NQO2 (Flavodoxin_2 domain-containing protein) in Gallus gallus

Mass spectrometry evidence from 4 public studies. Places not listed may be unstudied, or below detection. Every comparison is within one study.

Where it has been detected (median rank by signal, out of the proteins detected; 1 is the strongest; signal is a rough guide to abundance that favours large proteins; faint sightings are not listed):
- DT40 cells [#1400 of 4100 (1 study)]
- liver [#2500 of 5300 (1 study)]
- bursa of Fabricius (Gallus gallus with Reticuloendotheliosis virus) [#2800 of 5600 (1 study)]
- chondrogenic micromass culture [#3400 of 5900 (1 study)]

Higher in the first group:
- chondrogenic micromass cultures from chicken embryonic limb bud chondroprogenitor cells; day 15 vs day 1 of chondrogenic culture: 5.9× (n=3)
- chondrogenic micromass cultures from chicken embryonic limb bud chondroprogenitor cells; day 6 vs day 1 of chondrogenic culture: 3.9× (n=3)